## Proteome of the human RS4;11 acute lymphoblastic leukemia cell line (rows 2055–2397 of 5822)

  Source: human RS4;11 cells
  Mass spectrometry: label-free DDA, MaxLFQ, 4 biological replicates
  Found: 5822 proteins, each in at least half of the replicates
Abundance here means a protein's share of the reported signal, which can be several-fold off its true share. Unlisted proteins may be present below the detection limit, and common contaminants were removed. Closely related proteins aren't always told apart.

rank,gene,accession,description,abundance (ppm)
2055,NUBP2,Q9Y5Y2,Cytosolic Fe-S cluster assembly factor NUBP2,65
2056,KIF22,Q14807,Kinesin-like protein KIF22,65
2057,STUB1,Q9UNE7,E3 ubiquitin-protein ligase CHIP,65
2058,IRF4,Q15306,Interferon regulatory factor 4,65
2059,CWF19L1,Q69YN2,CWF19-like protein 1,65
2060,STAU1,O95793,Double-stranded RNA-binding protein Staufen homolog 1,65
2061,OTUD6B,Q8N6M0,Deubiquitinase OTUD6B,65
2062,GRN,P28799,Progranulin,65
2063,BROX,Q5VW32,BRO1 domain-containing protein BROX,65
2064,TAOK3,Q9H2K8,Serine/threonine-protein kinase TAO3,65
2065,SMAP,O00193,Small acidic protein,64
2066,HEXA,P06865,Beta-hexosaminidase subunit alpha,64
2067,FAHD2A,Q96GK7,"Oxaloacetate tautomerase FAHD2A, mitochondrial",64
2068,PRIM2,P49643,DNA primase large subunit,64
2069,MRPL38,Q96DV4,Large ribosomal subunit protein mL38,64
2070,SPIN1,Q9Y657,Spindlin-1,64
2071,PRIM1,P49642,DNA primase small subunit,64
2072,SUPV3L1,Q8IYB8,"ATP-dependent RNA helicase SUPV3L1, mitochondrial",64
2073,VPREB1,P12018,Immunoglobulin iota chain,64
2074,POLR2H,P52434,"DNA-directed RNA polymerases I, II, and III subunit RPABC3",64
2075,RPS6KA3,P51812,Ribosomal protein S6 kinase alpha-3,64
2076,LANCL1,O43813,Glutathione S-transferase LANCL1,64
2077,NOL9,Q5SY16,Polynucleotide 5'-hydroxyl-kinase NOL9,64
2078,MORF4L1,Q9UBU8,Mortality factor 4-like protein 1,64
2079,ZMPSTE24,O75844,CAAX prenyl protease 1 homolog,64
2080,OXA1L,Q15070,Mitochondrial inner membrane protein OXA1L,64
2081,UBE2T,Q9NPD8,Ubiquitin-conjugating enzyme E2 T,64
2082,NDUFS6,O75380,"NADH dehydrogenase [ubiquinone] iron-sulfur protein 6, mitochondrial",63
2083,VIRMA,Q69YN4,Protein virilizer homolog,63
2084,ATP13A1,Q9HD20,Endoplasmic reticulum transmembrane helix translocase,63
2085,GPD2,P43304,"Glycerol-3-phosphate dehydrogenase, mitochondrial",63
2086,GRIPAP1,Q4V328,GRIP1-associated protein 1,63
2087,LPXN,O60711,Leupaxin,63
2088,AARSD1,Q9BTE6,Alanyl-tRNA editing protein Aarsd1,63
2089,CERT1,Q9Y5P4,Ceramide transfer protein,63
2090,DARS2,Q6PI48,"Aspartate--tRNA ligase, mitochondrial",63
2091,UBAP2,Q5T6F2,Ubiquitin-associated protein 2,63
2092,NELFA,Q9H3P2,Negative elongation factor A,63
2093,OSGEP,Q9NPF4,tRNA N6-adenosine threonylcarbamoyltransferase,63
2094,MAGED2,Q9UNF1,Melanoma-associated antigen D2,63
2095,INPPL1,O15357,"Phosphatidylinositol 3,4,5-trisphosphate 5-phosphatase 2",63
2096,PPIL1,Q9Y3C6,Peptidyl-prolyl cis-trans isomerase-like 1,63
2097,PPP3R1,P63098,Calcineurin subunit B type 1,63
2098,NCLN,Q969V3,BOS complex subunit NCLN,63
2099,PPP1R9B,Q96SB3,Neurabin-2,63
2100,DHRS4,Q9BTZ2,Dehydrogenase/reductase SDR family member 4,63
2101,REEP5,Q00765,Receptor expression-enhancing protein 5,63
2102,CCDC12,Q8WUD4,Coiled-coil domain-containing protein 12,63
2103,CSTF3,Q12996,Cleavage stimulation factor subunit 3,63
2104,WDR5,P61964,WD repeat-containing protein 5,62
2105,ZC3H14,Q6PJT7,Zinc finger CCCH domain-containing protein 14,62
2106,POLE3,Q9NRF9,DNA polymerase epsilon subunit 3,62
2107,NIP7,Q9Y221,60S ribosome subunit biogenesis protein NIP7 homolog,62
2108,NDUFV3,P56181,"NADH dehydrogenase [ubiquinone] flavoprotein 3, mitochondrial",62
2109,MCCC1,Q96RQ3,"Methylcrotonoyl-CoA carboxylase subunit alpha, mitochondrial",62
2110,GOLGA3,Q08378,Golgin subfamily A member 3,62
2111,PC,P11498,"Pyruvate carboxylase, mitochondrial",62
2112,PDLIM7,Q9NR12,PDZ and LIM domain protein 7,62
2113,TMED5,Q9Y3A6,Transmembrane emp24 domain-containing protein 5,62
2114,SRPRA,P08240,Signal recognition particle receptor subunit alpha,62
2115,NLN,Q9BYT8,"Neurolysin, mitochondrial",62
2116,ARPP19,P56211,cAMP-regulated phosphoprotein 19,62
2117,CNOT9,Q92600,CCR4-NOT transcription complex subunit 9,62
2118,BRK1,Q8WUW1,Protein BRICK1,62
2119,ZNF512,Q96ME7,Zinc finger protein 512,62
2120,MRPS2,Q9Y399,Small ribosomal subunit protein uS2m,62
2121,ZCCHC8,Q6NZY4,Zinc finger CCHC domain-containing protein 8,62
2122,IPO8,O15397,Importin-8,62
2123,TTF2,Q9UNY4,Transcription termination factor 2,62
2124,USP48,Q86UV5,Ubiquitin carboxyl-terminal hydrolase 48,61
2125,H0YIV9,H0YIV9,"Glutamyl-tRNA(Gln) amidotransferase subunit C, mitochondrial",61
2126,GALNT7,Q86SF2,N-acetylgalactosaminyltransferase 7,61
2127,TFIP11,Q9UBB9,Tuftelin-interacting protein 11,61
2128,NEDD8,F8VSA6,NEDD8 ubiquitin like modifier,61
2129,POGZ,Q7Z3K3,Pogo transposable element with ZNF domain,61
2130,TAPBP,O15533,Tapasin,61
2131,DDX10,Q13206,Probable ATP-dependent RNA helicase DDX10,61
2132,NBN,O60934,Nibrin,61
2133,PIN4,Q9Y237,Peptidyl-prolyl cis-trans isomerase NIMA-interacting 4,61
2134,GOPC,Q9HD26,Golgi-associated PDZ and coiled-coil motif-containing protein,61
2135,PHIP,Q8WWQ0,PH-interacting protein,61
2136,SYNE3,Q6ZMZ3,Nesprin-3,61
2137,OGFOD2,Q6N063,2-oxoglutarate and iron-dependent oxygenase domain-containing protein 2,61
2138,SLC4A1AP,Q9BWU0,Kanadaptin,61
2139,DUS3L,Q96G46,tRNA-dihydrouridine(47) synthase [NAD(P)(+)]-like,61
2140,MIA2,Q96PC5,Melanoma inhibitory activity protein 2,61
2141,ARF5,P84085,ADP-ribosylation factor 5,61
2142,TM9SF3,Q9HD45,Transmembrane 9 superfamily member 3,61
2143,GNA13,Q14344,Guanine nucleotide-binding protein subunit alpha-13,61
2144,RABEP1,Q15276,Rab GTPase-binding effector protein 1,61
2145,FHOD1,Q9Y613,FH1/FH2 domain-containing protein 1,61
2146,NOP16,Q9Y3C1,Nucleolar protein 16,61
2147,RDX,P35241,Radixin,61
2148,FAM107B,Q9H098,Protein FAM107B,61
2149,SLC25A11,Q02978,Mitochondrial 2-oxoglutarate/malate carrier protein,61
2150,GTF3C4,Q9UKN8,General transcription factor 3C polypeptide 4,61
2151,RCOR1,Q9UKL0,REST corepressor 1,61
2152,IKBKG,Q9Y6K9,NF-kappa-B essential modulator,61
2153,PSMB6,P28072,Proteasome subunit beta type-6,61
2154,RAB18,Q9NP72,Ras-related protein Rab-18,61
2155,LRCH3,Q96II8,DISP complex protein LRCH3,61
2156,SCAF4,O95104,SR-related and CTD-associated factor 4,61
2157,RSF1,Q96T23,Remodeling and spacing factor 1,61
2158,HMGN1,P05114,Non-histone chromosomal protein HMG-14,61
2159,ZNF143,P52747,Zinc finger protein 143,61
2160,DNAJC13,O75165,DnaJ homolog subfamily C member 13,60
2161,MEF2D,Q14814,Myocyte-specific enhancer factor 2D,60
2162,TOMM22,Q9NS69,Mitochondrial import receptor subunit TOM22 homolog,60
2163,KCNAB2,Q13303,Voltage-gated potassium channel subunit beta-2,60
2164,NAA25,Q14CX7,"N-alpha-acetyltransferase 25, NatB auxiliary subunit",60
2165,ATP6V1E1,P36543,V-type proton ATPase subunit E 1,60
2166,GNL2,Q13823,Nucleolar GTP-binding protein 2,60
2167,LARS2,Q15031,"Leucine--tRNA ligase, mitochondrial",60
2168,ARID1B,Q8NFD5,AT-rich interactive domain-containing protein 1B,60
2169,ATL2,Q8NHH9,Atlastin-2,60
2170,QPRT,Q15274,Nicotinate-nucleotide pyrophosphorylase [carboxylating],60
2171,EXOSC4,Q9NPD3,Exosome complex component RRP41,60
2172,SQLE,Q14534,Squalene monooxygenase,60
2173,DRAP1,Q14919,Dr1-associated corepressor,60
2174,MAPRE2,Q15555,Microtubule-associated protein RP/EB family member 2,60
2175,PPFIBP1,Q86W92,Liprin-beta-1,60
2176,ACSL1,P33121,Long-chain-fatty-acid--CoA ligase 1,60
2177,GLRX5,Q86SX6,"Glutaredoxin-related protein 5, mitochondrial",59
2178,P3H1,Q32P28,Prolyl 3-hydroxylase 1,59
2179,UTP18,Q9Y5J1,U3 small nucleolar RNA-associated protein 18 homolog,59
2180,MPHOSPH10,O00566,U3 small nucleolar ribonucleoprotein protein MPP10,59
2181,MRPL15,Q9P015,Large ribosomal subunit protein uL15m,59
2182,NOL11,Q9H8H0,Nucleolar protein 11,59
2183,IREB2,P48200,Iron-responsive element-binding protein 2,59
2184,ZC3HC1,Q86WB0,Zinc finger C3HC-type protein 1,59
2185,PRMT3,O60678,Protein arginine N-methyltransferase 3,59
2186,SEH1L,Q96EE3,Nucleoporin SEH1,59
2187,RASGRP2,Q7LDG7,RAS guanyl-releasing protein 2,59
2188,CSTF1,Q05048,Cleavage stimulation factor subunit 1,59
2189,PPP4R3A,Q6IN85,Serine/threonine-protein phosphatase 4 regulatory subunit 3A,59
2190,RFTN1,Q14699,Raftlin,59
2191,YTHDC1,Q96MU7,YTH domain-containing protein 1,59
2192,CSTF2T,Q9H0L4,Cleavage stimulation factor subunit 2 tau variant,59
2193,TRIP6,Q15654,Thyroid receptor-interacting protein 6,59
2194,SBDS,Q9Y3A5,Ribosome maturation protein SBDS,59
2195,CKS1B,P61024,Cyclin-dependent kinases regulatory subunit 1,59
2196,POLR1G,O15446,DNA-directed RNA polymerase I subunit RPA34,58
2197,RBM34,P42696,RNA-binding protein 34,58
2198,STXBP3,O00186,Syntaxin-binding protein 3,58
2199,BASP1,P80723,Brain acid soluble protein 1,58
2200,MESD,Q14696,LRP chaperone MESD,58
2201,PTPN12,Q05209,Tyrosine-protein phosphatase non-receptor type 12,58
2202,METTL3,Q86U44,N(6)-adenosine-methyltransferase catalytic subunit METTL3,58
2203,NOC4L,Q9BVI4,Nucleolar complex protein 4 homolog,58
2204,PPAN,Q9NQ55,Suppressor of SWI4 1 homolog,58
2205,EXOSC8,Q96B26,Exosome complex component RRP43,58
2206,POLR1E,Q9GZS1,DNA-directed RNA polymerase I subunit RPA49,58
2207,TBC1D4,O60343,TBC1 domain family member 4,58
2208,TBC1D15,Q8TC07,TBC1 domain family member 15,58
2209,FKBP15,Q5T1M5,FK506-binding protein 15,58
2210,THOC7,Q6I9Y2,THO complex subunit 7,58
2211,RTN3,O95197,Reticulon-3,58
2212,CTNNBL1,Q8WYA6,Beta-catenin-like protein 1,58
2213,GNL3L,Q9NVN8,Guanine nucleotide-binding protein-like 3-like protein,58
2214,DDX51,Q8N8A6,ATP-dependent RNA helicase DDX51,58
2215,UBE4A,Q14139,Ubiquitin conjugation factor E4 A,58
2216,UQCRB,P14927,Cytochrome b-c1 complex subunit 7,58
2217,MTA1,Q13330,Metastasis-associated protein MTA1,57
2218,CTDSPL2,Q05D32,CTD small phosphatase-like protein 2,57
2219,NDUFAF4,Q9P032,NADH dehydrogenase [ubiquinone] 1 alpha subcomplex assembly factor 4,57
2220,NSDHL,Q15738,"Sterol-4-alpha-carboxylate 3-dehydrogenase, decarboxylating",57
2221,RAB5B,P61020,Ras-related protein Rab-5B,57
2222,PDCL3,Q9H2J4,Phosducin-like protein 3,57
2223,ENY2,Q9NPA8,Transcription and mRNA export factor ENY2,57
2224,NDUFA8,P51970,NADH dehydrogenase [ubiquinone] 1 alpha subcomplex subunit 8,57
2225,PINX1,Q96BK5,PIN2/TERF1-interacting telomerase inhibitor 1,57
2226,INCENP,Q9NQS7,Inner centromere protein,57
2227,TMEM214,Q6NUQ4,Transmembrane protein 214,57
2228,COX6C,P09669,Cytochrome c oxidase subunit 6C,57
2229,ATP5PF,P18859,"ATP synthase peripheral stalk subunit F6, mitochondrial",57
2230,DIABLO,Q9NR28,Diablo IAP-binding mitochondrial protein,57
2231,RANBP3,Q9H6Z4,Ran-binding protein 3,57
2232,ZC3H7A,Q8IWR0,Zinc finger CCCH domain-containing protein 7A,57
2233,BOD1L1,Q8NFC6,Biorientation of chromosomes in cell division protein 1-like 1,57
2234,PRCP,P42785,Lysosomal Pro-X carboxypeptidase,57
2235,KMT2A,Q03164,Histone-lysine N-methyltransferase 2A,57
2236,EEFSEC,P57772,Selenocysteine-specific elongation factor,57
2237,CCNT1,O60563,Cyclin-T1,57
2238,POLD2,P49005,DNA polymerase delta subunit 2,57
2239,GID8,Q9NWU2,Glucose-induced degradation protein 8 homolog,57
2240,EIF2B2,P49770,Translation initiation factor eIF2B subunit beta,56
2241,PCLAF,Q15004,PCNA-associated factor,56
2242,SMNDC1,O75940,Survival of motor neuron-related-splicing factor 30,56
2243,MRPS23,Q9Y3D9,Small ribosomal subunit protein mS23,56
2244,HERC2,O95714,E3 ubiquitin-protein ligase HERC2,56
2245,SBNO1,A3KN83,Protein strawberry notch homolog 1,56
2246,NDC80,O14777,Kinetochore protein NDC80 homolog,56
2247,CHAF1A,Q13111,Chromatin assembly factor 1 subunit A,56
2248,SMAD4,Q13485,Mothers against decapentaplegic homolog 4,56
2249,EIF2B4,Q9UI10,Translation initiation factor eIF2B subunit delta,56
2250,DPP9,Q86TI2,Dipeptidyl peptidase 9,56
2251,HACD3,Q9P035,Very-long-chain (3R)-3-hydroxyacyl-CoA dehydratase 3,56
2252,BUB1B,O60566,Mitotic checkpoint serine/threonine-protein kinase BUB1 beta,56
2253,NCAPD3,P42695,Condensin-2 complex subunit D3,56
2254,ACBD3,Q9H3P7,Golgi resident protein GCP60,56
2255,INTS1,Q8N201,Integrator complex subunit 1,56
2256,VPS4A,Q9UN37,Vacuolar protein sorting-associated protein 4A,56
2257,HLA-DRB1,P01911,"HLA class II histocompatibility antigen, DRB1 beta chain",56
2258,CUL5,Q93034,Cullin-5,56
2259,POLR1B,Q9H9Y6,DNA-directed RNA polymerase I subunit RPA2,56
2260,GMIP,Q9P107,GEM-interacting protein,56
2261,ENOPH1,Q9UHY7,Enolase-phosphatase E1,56
2262,RNMT,O43148,mRNA cap guanine-N(7) methyltransferase,56
2263,RTCA,O00442,RNA 3'-terminal phosphate cyclase,56
2264,NIPSNAP3A,Q9UFN0,Protein NipSnap homolog 3A,56
2265,PHKB,Q93100,Phosphorylase b kinase regulatory subunit beta,56
2266,EGLN1,Q9GZT9,Egl nine homolog 1,55
2267,MRPL39,Q9NYK5,Large ribosomal subunit protein mL39,55
2268,STAMBP,O95630,STAM-binding protein,55
2269,PYCR3,Q53H96,Pyrroline-5-carboxylate reductase 3,55
2270,HCCS,P53701,Holocytochrome c-type synthase,55
2271,ACY1,Q03154,Aminoacylase-1,55
2272,OARD1,Q9Y530,ADP-ribose glycohydrolase OARD1,55
2273,MRPL49,Q13405,Large ribosomal subunit protein mL49,55
2274,CBX4,O00257,E3 SUMO-protein ligase CBX4,55
2275,OFD1,O75665,Centriole and centriolar satellite protein OFD1,55
2276,SYNE2,Q8WXH0,Nesprin-2,55
2277,AARS2,Q5JTZ9,"Alanine--tRNA ligase, mitochondrial",55
2278,WASHC4,Q2M389,WASH complex subunit 4,55
2279,EXOSC6,Q5RKV6,Exosome complex component MTR3,55
2280,ANXA4,P09525,Annexin A4,55
2281,CWC22,Q9HCG8,Pre-mRNA-splicing factor CWC22 homolog,55
2282,CCDC9,Q9Y3X0,Coiled-coil domain-containing protein 9,55
2283,WDR26,Q9H7D7,WD repeat-containing protein 26,55
2284,SRSF4,Q08170,Serine/arginine-rich splicing factor 4,55
2285,SCAMP2,O15127,Secretory carrier-associated membrane protein 2,55
2286,RNASET2,O00584,Ribonuclease T2,55
2287,LSM4,Q9Y4Z0,U6 snRNA-associated Sm-like protein LSm4,55
2288,CRNKL1,Q9BZJ0,Crooked neck-like protein 1,55
2289,HELLS,Q9NRZ9,Lymphoid-specific helicase,54
2290,SPCS2,Q15005,Signal peptidase complex subunit 2,54
2291,ISOC1,Q96CN7,Isochorismatase domain-containing protein 1,54
2292,TIMM10,P62072,Mitochondrial import inner membrane translocase subunit Tim10,54
2293,SLC29A1,Q99808,Equilibrative nucleoside transporter 1,54
2294,FAM50A,Q14320,Protein FAM50A,54
2295,FKBP2,P26885,Peptidyl-prolyl cis-trans isomerase FKBP2,54
2296,HM13,Q8TCT9,Signal peptide peptidase,54
2297,PRP4K,Q13523,Serine/threonine-protein kinase PRP4 homolog,54
2298,SUGP2,Q8IX01,SURP and G-patch domain-containing protein 2,54
2299,ADPGK,Q9BRR6,ADP-dependent glucokinase,54
2300,NDUFAB1,O14561,"Acyl carrier protein, mitochondrial",54
2301,FBP1,P09467,"Fructose-1,6-bisphosphatase 1",54
2302,YME1L1,Q96TA2,ATP-dependent zinc metalloprotease YME1L1,54
2303,F5H0B0,F5H0B0,,54
2304,QRICH1,Q2TAL8,Transcriptional regulator QRICH1,54
2305,F10,P00742,Coagulation factor X,54
2306,HIRIP3,Q9BW71,HIRA-interacting protein 3,54
2307,GTF2B,Q00403,Transcription initiation factor IIB,54
2308,PPP4R2,Q9NY27,Serine/threonine-protein phosphatase 4 regulatory subunit 2,54
2309,PHPT1,Q9NRX4,14 kDa phosphohistidine phosphatase,54
2310,PPME1,Q9Y570,Protein phosphatase methylesterase 1,54
2311,KIF13B,Q9NQT8,Kinesin-like protein KIF13B,54
2312,GOLPH3,Q9H4A6,Golgi phosphoprotein 3,54
2313,HNRNPH2,P55795,Heterogeneous nuclear ribonucleoprotein H2,54
2314,CSNK1A1/CSNK1A1L,P48729,Casein kinase I isoform alpha,53
2315,MIX23,Q4VC31,Protein MIX23,53
2316,GFUS,Q13630,GDP-L-fucose synthase,53
2317,SPAG7,O75391,Sperm-associated antigen 7,53
2318,MMAB,Q96EY8,Corrinoid adenosyltransferase MMAB,53
2319,PPP6C,O00743,Serine/threonine-protein phosphatase 6 catalytic subunit,53
2320,GPATCH4,Q5T3I0,G patch domain-containing protein 4,53
2321,XPO7,Q9UIA9,Exportin-7,53
2322,ATAD1,Q8NBU5,Outer mitochondrial transmembrane helix translocase,53
2323,EMG1,Q92979,Ribosomal RNA small subunit methyltransferase NEP1,53
2324,LAMTOR5,O43504,Ragulator complex protein LAMTOR5,53
2325,PPAT,Q06203,Amidophosphoribosyltransferase,53
2326,EHD4,Q9H223,EH domain-containing protein 4,53
2327,LARP7,Q4G0J3,La-related protein 7,53
2328,MMS19,Q96T76,MMS19 nucleotide excision repair protein homolog,53
2329,AUP1,Q9Y679,Lipid droplet-regulating VLDL assembly factor AUP1,53
2330,MRPS22,P82650,Small ribosomal subunit protein mS22,53
2331,CRLF3,Q8IUI8,Cytokine receptor-like factor 3,53
2332,NADK2,Q4G0N4,"NAD kinase 2, mitochondrial",53
2333,MAVS,Q7Z434,Mitochondrial antiviral-signaling protein,53
2334,MRPL13,Q9BYD1,Large ribosomal subunit protein uL13m,53
2335,PSMF1,Q92530,Proteasome inhibitor PI31 subunit,53
2336,UNC13D,Q70J99,Protein unc-13 homolog D,53
2337,PRPF38B,Q5VTL8,Pre-mRNA-splicing factor 38B,53
2338,CDC123,O75794,Translation initiation factor eIF2 assembly protein,52
2339,PITHD1,Q9GZP4,PITH domain-containing protein 1,52
2340,CSTF2,P33240,Cleavage stimulation factor subunit 2,52
2341,NRBP1,Q9UHY1,Nuclear receptor-binding protein,52
2342,COPS7B,Q9H9Q2,COP9 signalosome complex subunit 7b,52
2343,DPH5,Q9H2P9,Diphthine methyl ester synthase,52
2344,CD19,P15391,B-lymphocyte antigen CD19,52
2345,DPM1,O60762,Dolichol-phosphate mannosyltransferase subunit 1,52
2346,EZH2,Q15910,Histone-lysine N-methyltransferase EZH2,52
2347,HMGN2,P05204,Non-histone chromosomal protein HMG-17,52
2348,CNTRL,Q7Z7A1,Centriolin,52
2349,ZC3H13,Q5T200,Zinc finger CCCH domain-containing protein 13,52
2350,BCAS2,O75934,Pre-mRNA-splicing factor SPF27,52
2351,BRCC3,P46736,Lys-63-specific deubiquitinase BRCC36,52
2352,GMDS,O60547,"GDP-mannose 4,6 dehydratase",52
2353,ADD1,P35611,Alpha-adducin,52
2354,DHX38,Q92620,Pre-mRNA-splicing factor ATP-dependent RNA helicase PRP16,52
2355,TELO2,Q9Y4R8,Telomere length regulation protein TEL2 homolog,52
2356,ZNF598,Q86UK7,E3 ubiquitin-protein ligase ZNF598,52
2357,TP53RK,Q96S44,EKC/KEOPS complex subunit TP53RK,52
2358,PPIE,Q9UNP9,Peptidyl-prolyl cis-trans isomerase E,52
2359,BRAT1,Q6PJG6,Integrator complex assembly factor BRAT1,52
2360,GPKOW,Q92917,G-patch domain and KOW motifs-containing protein,52
2361,MRPL19,P49406,Large ribosomal subunit protein bL19m,52
2362,VPS13A,Q96RL7,Intermembrane lipid transfer protein VPS13A,52
2363,FAH,P16930,Fumarylacetoacetase,52
2364,HAGH,Q16775,"Hydroxyacylglutathione hydrolase, mitochondrial",52
2365,COX7C,P15954,"Cytochrome c oxidase subunit 7C, mitochondrial",51
2366,BLM,P54132,RecQ-like DNA helicase BLM,51
2367,STK24,Q9Y6E0,Serine/threonine-protein kinase 24,51
2368,ABCB10,Q9NRK6,"ATP-binding cassette sub-family B member 10, mitochondrial",51
2369,DCAF1,Q9Y4B6,DDB1- and CUL4-associated factor 1,51
2370,PPP1R2/PPP1R2B,P41236,Protein phosphatase inhibitor 2,51
2371,SCAMP1,O15126,Secretory carrier-associated membrane protein 1,51
2372,GTF2F1,P35269,General transcription factor IIF subunit 1,51
2373,IKBKB,O14920,Inhibitor of nuclear factor kappa-B kinase subunit beta,51
2374,HSD17B11,Q8NBQ5,Estradiol 17-beta-dehydrogenase 11,51
2375,CIP2A,Q8TCG1,Protein CIP2A,51
2376,PI4KA,P42356,Phosphatidylinositol 4-kinase alpha,51
2377,BTAF1,O14981,TATA-binding protein-associated factor 172,51
2378,MAP7D1,Q3KQU3,MAP7 domain-containing protein 1,51
2379,SH3BP1,Q9Y3L3,SH3 domain-binding protein 1,51
2380,SYAP1,Q96A49,Synapse-associated protein 1,51
2381,PTGES2,Q9H7Z7,Prostaglandin E synthase 2,51
2382,CCDC88A,Q3V6T2,Girdin,51
2383,PQBP1,O60828,Polyglutamine-binding protein 1,51
2384,AMPD2,Q01433,AMP deaminase 2,51
2385,TRMT1L,Q7Z2T5,tRNA (guanine(27)-N(2))-dimethyltransferase,51
2386,FCRLA,Q7L513,Fc receptor-like A,51
2387,TCAF1,Q9Y4C2,TRPM8 channel-associated factor 1,51
2388,CENPV,Q7Z7K6,Centromere protein V,50
2389,WDR75,Q8IWA0,WD repeat-containing protein 75,50
2390,RMC1,Q96DM3,Regulator of MON1-CCZ1 complex,50
2391,TTC4,O95801,Tetratricopeptide repeat protein 4,50
2392,AKAP8,O43823,A-kinase anchor protein 8,50
2393,NOP9,Q86U38,Nucleolar protein 9,50
2394,SEL1L,Q9UBV2,Protein sel-1 homolog 1,50
2395,EFL1,Q7Z2Z2,Elongation factor-like GTPase 1,50
2396,ACSS1,Q9NUB1,"Acetyl-coenzyme A synthetase 2-like, mitochondrial",50
2397,SHMT1,P34896,"Serine hydroxymethyltransferase, cytosolic",50